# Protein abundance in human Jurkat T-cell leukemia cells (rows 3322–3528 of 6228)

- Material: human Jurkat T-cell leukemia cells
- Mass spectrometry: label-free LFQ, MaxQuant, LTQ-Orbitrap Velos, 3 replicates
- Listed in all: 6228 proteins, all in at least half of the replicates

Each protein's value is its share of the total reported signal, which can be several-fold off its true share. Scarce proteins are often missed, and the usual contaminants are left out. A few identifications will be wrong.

FBXL20 (F-box/LRR-repeat protein 20) [Q96IG2]: 34 ppm; MRPL50 (Large ribosomal subunit protein mL50) [Q8N5N7]: 34 ppm; TOMM5 (Mitochondrial import receptor subunit TOM5 homolog) [Q8N4H5]: 34 ppm; DFFB (DNA fragmentation factor subunit beta) [O76075]: 34 ppm; ZMYND11 (Zinc finger MYND domain-containing protein 11) [Q15326]: 34 ppm; PPP1R10 (Serine/threonine-protein phosphatase 1 regulatory subunit 10) [Q96QC0]: 34 ppm; MINPP1 (Multiple inositol polyphosphate phosphatase 1) [Q9UNW1]: 34 ppm; NOLC1 (Nucleolar and coiled-body phosphoprotein 1) [Q14978]: 34 ppm; ABCC4 (ATP-binding cassette sub-family C member 4) [O15439]: 34 ppm; ANKRD44 (Serine/threonine-protein phosphatase 6 regulatory ankyrin repeat subunit B) [Q8N8A2]: 34 ppm; PNPLA6 (Patatin-like phospholipase domain-containing protein 6) [Q8IY17]: 34 ppm; MRPL40 (Large ribosomal subunit protein mL40) [Q9NQ50]: 34 ppm; HEBP2 (Heme-binding protein 2) [Q9Y5Z4]: 34 ppm; PHF8 (Histone lysine demethylase PHF8) [Q9UPP1]: 34 ppm; HAUS1 (HAUS augmin-like complex subunit 1) [Q96CS2]: 34 ppm; CEP44 (Centrosomal protein of 44 kDa) [Q9C0F1]: 34 ppm; IBA57 (Iron-sulfur cluster assembly factor IBA57, mitochondrial) [Q5T440]: 34 ppm; ABCF3 (ATP-binding cassette sub-family F member 3) [Q9NUQ8]: 34 ppm; HCCS (Holocytochrome c-type synthase) [P53701]: 34 ppm; ARHGAP27 (Rho GTPase-activating protein 27) [Q6ZUM4]: 34 ppm; AKAP17A (A-kinase anchor protein 17A) [Q02040]: 34 ppm.
IPO8 (Importin-8) [O15397]: 34 ppm; YY1 (Transcriptional repressor protein YY1) [P25490]: 34 ppm; NT5C3A (Cytosolic 5'-nucleotidase 3A) [Q9H0P0]: 34 ppm; MRPL19 (Large ribosomal subunit protein bL19m) [P49406]: 34 ppm; PTPRE (Receptor-type tyrosine-protein phosphatase epsilon) [P23469]: 34 ppm; KIF4A (Chromosome-associated kinesin KIF4A) [O95239]: 34 ppm; DVL2 (Segment polarity protein dishevelled homolog DVL-2) [O14641]: 34 ppm; RDX (Radixin) [P35241]: 34 ppm; CTDP1 (RNA polymerase II subunit A C-terminal domain phosphatase) [Q9Y5B0]: 34 ppm; APOBEC3G (DNA dC->dU-editing enzyme APOBEC-3G) [Q9HC16]: 34 ppm; CORO1B (Coronin-1B) [Q9BR76]: 34 ppm; CSNK1G3 (Casein kinase I isoform gamma-3) [Q9Y6M4]: 34 ppm; JADE3 (Protein Jade-3) [Q92613]: 34 ppm; KBTBD11 (Kelch repeat and BTB domain-containing protein 11) [O94819]: 34 ppm; MRPL9 (Large ribosomal subunit protein bL9m) [Q9BYD2]: 34 ppm; GK/GK3 (Glycerol kinase) [P32189]: 33 ppm; VPS53 (Vacuolar protein sorting-associated protein 53 homolog) [Q5VIR6]: 33 ppm; QTRT2 (Queuine tRNA-ribosyltransferase accessory subunit 2) [Q9H974]: 33 ppm; UBE2R2 (Ubiquitin-conjugating enzyme E2 R2) [Q712K3]: 33 ppm; RABGEF1 (Rab5 GDP/GTP exchange factor) [Q9UJ41]: 33 ppm; MARCHF5 (E3 ubiquitin-protein ligase MARCHF5) [Q9NX47]: 33 ppm.
ATP6V1F (V-type proton ATPase subunit F) [Q16864]: 33 ppm; PAPOLA (Poly(A) polymerase alpha) [P51003]: 33 ppm; PLEKHF2 (Pleckstrin homology domain-containing family F member 2) [Q9H8W4]: 33 ppm; SLC12A2 (Solute carrier family 12 member 2) [P55011]: 33 ppm; BCAP29 (B-cell receptor-associated protein 29) [Q9UHQ4]: 33 ppm; MRPL20 (Large ribosomal subunit protein bL20m) [Q9BYC9]: 33 ppm; CLTB (Clathrin light chain B) [P09497]: 33 ppm; ZNF830 (Zinc finger protein 830) [Q96NB3]: 33 ppm; OS9 (Protein OS-9) [Q13438]: 33 ppm; HEATR6 (HEAT repeat-containing protein 6) [Q6AI08]: 33 ppm; RCOR3 (REST corepressor 3) [Q9P2K3]: 33 ppm; ZGPAT (Zinc finger CCCH-type with G patch domain-containing protein) [Q8N5A5]: 33 ppm; GLA (Alpha-galactosidase A) [P06280]: 33 ppm; RPL35 (Large ribosomal subunit protein uL29) [P42766]: 33 ppm; STAT6 (Signal transducer and activator of transcription 6) [P42226]: 33 ppm; NEDD1 (Protein NEDD1) [Q8NHV4]: 33 ppm; ZNF451 (E3 SUMO-protein ligase ZNF451) [Q9Y4E5]: 33 ppm; RACGAP1 (Rac GTPase-activating protein 1) [Q9H0H5]: 33 ppm; IMP3 (U3 small nucleolar ribonucleoprotein protein IMP3) [Q9NV31]: 33 ppm; LRRC8C (Volume-regulated anion channel subunit LRRC8C) [Q8TDW0]: 33 ppm; TATDN1 (Deoxyribonuclease TATDN1) [Q6P1N9]: 33 ppm.
YTHDF1 (YTH domain-containing family protein 1) [Q9BYJ9]: 33 ppm; NUDT9 (ADP-ribose pyrophosphatase, mitochondrial) [Q9BW91]: 33 ppm; RBPJ (Recombining binding protein suppressor of hairless) [Q06330]: 33 ppm; RBM5 (RNA-binding protein 5) [P52756]: 33 ppm; AGAP2 (Arf-GAP with GTPase, ANK repeat and PH domain-containing protein 2) [Q99490]: 33 ppm; ECSIT (Evolutionarily conserved signaling intermediate in Toll pathway, mitochondrial) [Q9BQ95]: 33 ppm; KDM2A (Lysine-specific demethylase 2A) [Q9Y2K7]: 33 ppm; PRIM2 (DNA primase large subunit) [P49643]: 33 ppm; SEC62 (Translocation protein SEC62) [Q99442]: 33 ppm; NSD3 (Histone-lysine N-methyltransferase NSD3) [Q9BZ95]: 32 ppm; ELOA (Elongin-A) [Q14241]: 32 ppm; PPFIBP1 (Liprin-beta-1) [Q86W92]: 32 ppm; C5orf22 (UPF0489 protein C5orf22) [Q49AR2]: 32 ppm; POLR1D [Q9Y2S0]: 32 ppm; MSI1 (RNA-binding protein Musashi homolog 1) [O43347]: 32 ppm; TRADD (Tumor necrosis factor receptor type 1-associated DEATH domain protein) [Q15628]: 32 ppm; SLC25A17 (Peroxisomal membrane protein PMP34) [O43808]: 32 ppm; UAP1L1 (UDP-N-acetylhexosamine pyrophosphorylase-like protein 1) [Q3KQV9]: 32 ppm; ZFAND1 (AN1-type zinc finger protein 1) [Q8TCF1]: 32 ppm; COPS8 (COP9 signalosome complex subunit 8) [Q99627]: 32 ppm; KNOP1 (Lysine-rich nucleolar protein 1) [Q1ED39]: 32 ppm.
UBR2 (E3 ubiquitin-protein ligase UBR2) [Q8IWV8]: 32 ppm; GIPC1 (PDZ domain-containing protein GIPC1) [O14908]: 32 ppm; KDSR (3-ketodihydrosphingosine reductase) [Q06136]: 32 ppm; SEC24D (Protein transport protein Sec24D) [O94855]: 32 ppm; LYRM7 (Complex III assembly factor LYRM7) [Q5U5X0]: 32 ppm; NUDT3 (Diphosphoinositol polyphosphate phosphohydrolase 1) [O95989]: 32 ppm; C3orf38 (Uncharacterized protein C3orf38) [Q5JPI3]: 32 ppm; LUZP1 (Leucine zipper protein 1) [Q86V48]: 32 ppm; CHMP4A (Charged multivesicular body protein 4a) [Q9BY43]: 32 ppm; RNF25 (E3 ubiquitin-protein ligase RNF25) [Q96BH1]: 32 ppm; POLR1C (DNA-directed RNA polymerases I and III subunit RPAC1) [O15160]: 32 ppm; KDM5A (Lysine-specific demethylase 5A) [P29375]: 32 ppm; MAZ (Myc-associated zinc finger protein) [P56270]: 32 ppm; SLC25A20 (Mitochondrial carnitine/acylcarnitine carrier protein) [O43772]: 32 ppm; RAB39B (Ras-related protein Rab-39B) [Q96DA2]: 32 ppm; GALNS (N-acetylgalactosamine-6-sulfatase) [P34059]: 32 ppm; DTX3L (E3 ubiquitin-protein ligase DTX3L) [Q8TDB6]: 32 ppm; NF1 (Neurofibromin) [P21359]: 32 ppm; TBC1D2B (TBC1 domain family member 2B) [Q9UPU7]: 32 ppm; PIK3C3 (Phosphatidylinositol 3-kinase catalytic subunit type 3) [Q8NEB9]: 32 ppm; RPRD2 (Regulation of nuclear pre-mRNA domain-containing protein 2) [Q5VT52]: 32 ppm.
PNKP (Bifunctional polynucleotide phosphatase/kinase) [Q96T60]: 32 ppm; PDK3 ([Pyruvate dehydrogenase (acetyl-transferring)] kinase isozyme 3, mitochondrial) [Q15120]: 32 ppm; ATP6AP2 (Renin receptor) [O75787]: 32 ppm; TFG (Protein TFG) [Q92734]: 32 ppm; NMRAL1 (NmrA-like family domain-containing protein 1) [Q9HBL8]: 32 ppm; TOPBP1 (DNA topoisomerase 2-binding protein 1) [Q92547]: 32 ppm; OSBP2 (Oxysterol-binding protein 2) [Q969R2]: 32 ppm; CANT1 (Soluble calcium-activated nucleotidase 1) [Q8WVQ1]: 32 ppm; ENPP4 (Bis(5'-adenosyl)-triphosphatase ENPP4) [Q9Y6X5]: 32 ppm; CDC45 (Cell division control protein 45 homolog) [O75419]: 32 ppm; RP2 (Protein XRP2) [O75695]: 32 ppm; METAP2 (Methionine aminopeptidase 2) [P50579]: 32 ppm; DNAJB12 (DnaJ homolog subfamily B member 12) [Q9NXW2]: 32 ppm; TBC1D24 (TBC1 domain family member 24) [Q9ULP9]: 32 ppm; DENND3 (DENN domain-containing protein 3) [A2RUS2]: 31 ppm; BRAP (BRCA1-associated protein) [Q7Z569]: 31 ppm; DPP7 (Dipeptidyl peptidase 2) [Q9UHL4]: 31 ppm; MYL6B (Myosin light chain 6B) [P14649]: 31 ppm; UQCRH (Cytochrome b-c1 complex subunit 6, mitochondrial) [P07919]: 31 ppm; TUBGCP4 (Gamma-tubulin complex component 4) [Q9UGJ1]: 31 ppm; DNAJA4 (DnaJ homolog subfamily A member 4) [Q8WW22]: 31 ppm.
LRRC20 (Leucine-rich repeat-containing protein 20) [Q8TCA0]: 31 ppm; H2AZ1/H2AZ2 (Histone H2A.Z) [P0C0S5]: 31 ppm; PUS7 (Pseudouridylate synthase 7 homolog) [Q96PZ0]: 31 ppm; RIOX1 (Ribosomal oxygenase 1) [Q9H6W3]: 31 ppm; ERCC6L (DNA excision repair protein ERCC-6-like) [Q2NKX8]: 31 ppm; POLR3E (DNA-directed RNA polymerase III subunit RPC5) [Q9NVU0]: 31 ppm; PRKCD (Protein kinase C delta type) [Q05655]: 31 ppm; AK1 (Adenylate kinase isoenzyme 1) [P00568]: 31 ppm; RIPOR2 (Rho family-interacting cell polarization regulator 2) [Q9Y4F9]: 31 ppm; PSMB10 (Proteasome subunit beta type-10) [P40306]: 31 ppm; CUX1 (Homeobox protein cut-like 1) [P39880]: 31 ppm; NDUFS7 (NADH dehydrogenase [ubiquinone] iron-sulfur protein 7, mitochondrial) [O75251]: 31 ppm; UTP3 (Something about silencing protein 10) [Q9NQZ2]: 31 ppm; PTMS (Parathymosin) [P20962]: 31 ppm; MGAT2 (Alpha-1,6-mannosyl-glycoprotein 2-beta-N-acetylglucosaminyltransferase) [Q10469]: 31 ppm; LSM5 (U6 snRNA-associated Sm-like protein LSm5) [Q9Y4Y9]: 31 ppm; KIF1B (Kinesin-like protein KIF1B) [O60333]: 31 ppm; NPM3 (Nucleoplasmin-3) [O75607]: 31 ppm; ENY2 (Transcription and mRNA export factor ENY2) [Q9NPA8]: 31 ppm; STK10 (Serine/threonine-protein kinase 10) [O94804]: 31 ppm; ZER1 (Protein zer-1 homolog) [Q7Z7L7]: 31 ppm.
GSE1 (Genetic suppressor element 1) [Q14687]: 31 ppm; DYNLL1 (Dynein light chain 1, cytoplasmic) [P63167]: 31 ppm; SLC27A2 (Long-chain fatty acid transport protein 2) [O14975]: 31 ppm; USP32 (Ubiquitin carboxyl-terminal hydrolase 32) [Q8NFA0]: 31 ppm; SMAD1 (Mothers against decapentaplegic homolog 1) [Q15797]: 31 ppm; TRAPPC10 (Trafficking protein particle complex subunit 10) [P48553]: 31 ppm; LAMTOR5 (Ragulator complex protein LAMTOR5) [O43504]: 31 ppm; NUDT8 (Mitochondrial coenzyme A diphosphatase NUDT8) [Q8WV74]: 31 ppm; ZC3H13 (Zinc finger CCCH domain-containing protein 13) [Q5T200]: 31 ppm; CETN2 (Centrin-2) [P41208]: 31 ppm; NSUN4 (5-cytosine rRNA methyltransferase NSUN4) [Q96CB9]: 31 ppm; INPP5K (Inositol polyphosphate 5-phosphatase K) [Q9BT40]: 31 ppm; MIS12 (Protein MIS12 homolog) [Q9H081]: 31 ppm; COASY (Bifunctional coenzyme A synthase) [Q13057]: 30 ppm; CYTH1 (Cytohesin-1) [Q15438]: 30 ppm; LSM12 (Protein LSM12) [Q3MHD2]: 30 ppm; SNX27 (Sorting nexin-27) [Q96L92]: 30 ppm; CLYBL (Citramalyl-CoA lyase, mitochondrial) [Q8N0X4]: 30 ppm; NSMCE1 (Non-structural maintenance of chromosomes element 1 homolog) [Q8WV22]: 30 ppm; TAMM41 (Phosphatidate cytidylyltransferase, mitochondrial) [Q96BW9]: 30 ppm; TMLHE (Trimethyllysine dioxygenase, mitochondrial) [Q9NVH6]: 30 ppm.
STK24 (Serine/threonine-protein kinase 24) [Q9Y6E0]: 30 ppm; SUDS3 (Sin3 histone deacetylase corepressor complex component SDS3) [Q9H7L9]: 30 ppm; EIF4ENIF1 (Eukaryotic translation initiation factor 4E transporter) [Q9NRA8]: 30 ppm; PDHX (Pyruvate dehydrogenase protein X component, mitochondrial) [O00330]: 30 ppm; NEMF (Ribosome quality control complex subunit NEMF) [O60524]: 30 ppm; PAXX (Protein PAXX) [Q9BUH6]: 30 ppm; FBXO21 (F-box only protein 21) [O94952]: 30 ppm; ACY1 (Aminoacylase-1) [Q03154]: 30 ppm; FAM169A (Soluble lamin-associated protein of 75 kDa) [Q9Y6X4]: 30 ppm; EFHD1 (EF-hand domain-containing protein D1) [Q9BUP0]: 30 ppm; ANKRD17 (Ankyrin repeat domain-containing protein 17) [O75179]: 30 ppm; ZNF598 (E3 ubiquitin-protein ligase ZNF598) [Q86UK7]: 30 ppm; PTPRF (Receptor-type tyrosine-protein phosphatase F) [P10586]: 30 ppm; ETV6 (Transcription factor ETV6) [P41212]: 30 ppm; RNF181 (E3 ubiquitin-protein ligase RNF181) [Q9P0P0]: 30 ppm; RPAP1 (RNA polymerase II-associated protein 1) [Q9BWH6]: 30 ppm; PDP1 ([Pyruvate dehydrogenase [acetyl-transferring]]-phosphatase 1, mitochondrial) [Q9P0J1]: 30 ppm; SDCBP (Syntenin-1) [O00560]: 30 ppm; URB2 (Unhealthy ribosome biogenesis protein 2 homolog) [Q14146]: 30 ppm; B4DN80 (Peptidyl-prolyl cis-trans isomerase): 30 ppm; TTI1 (TELO2-interacting protein 1 homolog) [O43156]: 30 ppm.
ITSN2 (Intersectin-2) [Q9NZM3]: 30 ppm; UIMC1 (BRCA1-A complex subunit RAP80) [Q96RL1]: 30 ppm; SCPEP1 (Retinoid-inducible serine carboxypeptidase) [Q9HB40]: 30 ppm; LGMN (Legumain) [Q99538]: 30 ppm; TNKS1BP1 (182 kDa tankyrase-1-binding protein) [Q9C0C2]: 30 ppm; GTF2B (Transcription initiation factor IIB) [Q00403]: 30 ppm; LACTB2 (Endoribonuclease LACTB2) [Q53H82]: 30 ppm; SFXN3 (Sideroflexin-3) [Q9BWM7]: 30 ppm; AAGAB (Alpha- and gamma-adaptin-binding protein p34) [Q6PD74]: 30 ppm; WDR89 (WD repeat-containing protein 89) [Q96FK6]: 30 ppm; PPHLN1 (Periphilin-1) [Q8NEY8]: 30 ppm; MIPEP (Mitochondrial intermediate peptidase) [Q99797]: 30 ppm; BRCC3 (Lys-63-specific deubiquitinase BRCC36) [P46736]: 29 ppm; ZC3H7B (Zinc finger CCCH domain-containing protein 7B) [Q9UGR2]: 29 ppm; SF3B6 (Splicing factor 3B subunit 6) [Q9Y3B4]: 29 ppm; CD1E (T-cell surface glycoprotein CD1e, membrane-associated) [P15812]: 29 ppm; RABGAP1L (Rab GTPase-activating protein 1-like) [Q5R372]: 29 ppm; VRK3 (Serine/threonine-protein kinase VRK3) [Q8IV63]: 29 ppm.